## Tb927.3.2230 – succinyl-CoA synthetase alpha subunit, putative, Trypanosoma brucei

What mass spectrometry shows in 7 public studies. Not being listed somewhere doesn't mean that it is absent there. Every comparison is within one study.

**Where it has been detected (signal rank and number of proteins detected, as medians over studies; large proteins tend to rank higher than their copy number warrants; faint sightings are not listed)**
- bloodstream form	#81 of 3900 (1 study)
- cultured cells	#150 of 3700 (4 studies, 40 to 290)

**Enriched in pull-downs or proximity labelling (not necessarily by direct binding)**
- eYFP-MVP1 pull-down vs untagged parental control, Brij-36 low salt [anti-GFP pull-downs from procyclic-form Trypanosoma brucei brucei cells]: 2× (n=3)
- TbVPS23 pull-down vs untagged control pull-down [anti-GFP pull-downs from cryomilled Trypanosoma brucei cells]: 2.6× (n=2)